== Actn2 – Actinin alpha 2, Rattus norvegicus [D3ZCV0] ==

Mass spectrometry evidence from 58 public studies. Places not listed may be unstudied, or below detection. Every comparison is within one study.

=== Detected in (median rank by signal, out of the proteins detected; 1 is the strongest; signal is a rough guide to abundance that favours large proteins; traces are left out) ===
* heart left ventricle [no. 26 of 3300 (5 studies, 2 to 200)]
* heart [no. 29 of 3200 (10 studies, middle half 15 to 40)]
* primitive heart tube [no. 50 of 7100 (1 study)]
* left atrium [no. 55 of 5600 (1 study)]
* skeletal muscle [no. 49 of 3400 (1 study)]
* right atrium [no. 66 of 5700 (1 study)]
* plantaris muscle [no. 30 of 1100 (1 study)]
* atrial cardiomyocytes [no. 74 of 4400 (1 study)]
* cardiomyocyte-neuron co-culture [no. 59 of 2500 (1 study)]
* cardiomyocytes [no. 100 of 4000 (3 studies, 29 to 1500)]
* tibialis anterior muscle [no. 56 of 640 (1 study)]
* right ventricle [no. 180 of 5300 (1 study)]
* cochlea [no. 120 of 2000 (1 study)]
* medial prefrontal cortex [no. 220 of 4500 (1 study)]
* left ventricle [no. 340 of 5400 (1 study)]
* frontal cortex [no. 440 of 6700 (1 study)]
* nucleus accumbens [no. 570 of 5900 (2 studies, 270 to 860)]
* prostate [no. 570 of 3900 (1 study)]
* hippocampus [no. 680 of 4400 (9 studies, middle half 570 to 1500)]
* bone marrow mesenchymal stromal cells [no. 920 of 7300 (1 study)]
* neocortex [no. 770 of 3300 (1 study)]
* cerebral cortex [no. 890 of 3900 (1 study)]
* medial amygdala [no. 1000 of 4500 (1 study)]
* biotube graft [no. 670 of 1600 (1 study)]
* cerebrospinal fluid [no. 610 of 990 (1 study)]
* visual cortex [no. 900 of 1900 (1 study)]
* brain [no. 1500 of 3900 (3 studies, 440 to 1700)]
* PC12 cells [no. 1500 of 3600 (1 study)]
* heart primordium [no. 2200 of 7200 (1 study)]
* cardiac fibroblasts [no. 1600 of 2800 (1 study)]
* INS-1E cells [no. 6600 of 10000 (1 study)]

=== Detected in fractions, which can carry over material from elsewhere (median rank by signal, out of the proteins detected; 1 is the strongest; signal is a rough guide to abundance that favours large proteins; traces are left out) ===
* cardiomyocytes, membranes and myofilaments [no. 25 of 1500 (1 study)]
* heart, mitochondria [no. 27 of 790 (1 study)]
* right ventricle, mitochondria [no. 130 of 2500 (1 study)]
* neonatal ventricular myocytes, culture medium [no. 96 of 620 (1 study)]
* hippocampus, synaptoneurosomes [no. 300 of 3800 (1 study)]
* frontal cortex, synaptosomes [no. 420 of 6700 (1 study)]
* hippocampus, synaptosomes [no. 430 of 2100 (1 study)]
* striatum, membranes [no. 460 of 2400 (1 study)]
* INS-1E cells, nucleus [no. 1600 of 9300 (1 study)]

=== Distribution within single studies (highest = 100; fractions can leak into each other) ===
* right atrium 100, left atrium 96, right ventricle 55, left ventricle 20
* fractions of INS-1E cells: nucleus 100, whole 6

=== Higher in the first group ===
* after vs before heartbeat initiation at E10.0 — heart primordia of Wistar rat embryos at embryonic day 10.0 — 2.1x (n=3)

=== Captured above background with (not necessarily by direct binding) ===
* PDE2A2-mCherry pull-down vs mCherry alone — RFP-Trap pull-downs from neonatal rat ventricular myocytes — quantified only in PDE2A2 bait (n=3)
* PDE3A1-mCherry pull-down vs mCherry alone — RFP-Trap pull-downs from neonatal rat ventricular myocytes — quantified only in PDE3A1 bait (n=3)
* PDE3A2-mCherry pull-down vs mCherry alone — RFP-Trap pull-downs from neonatal rat ventricular myocytes — quantified only in PDE3A2 bait (n=3)
* Cypher-BioID2 pull-down vs BioID2 alone — streptavidin pull-downs of biotinylated proteins from neonatal rat ventricular cardiomyocytes expressing BioID2 — 5.1x (n=3)

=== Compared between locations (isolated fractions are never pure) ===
* nucleus vs total lysate — Rattus norvegicus INS-1E cells — 16x higher (n=3)
* left atrium vs left ventricle — heart tissue of rats — 4.7x higher (n=3)
* right atrium vs right ventricle — heart tissue of rats — 1.7x higher (n=3)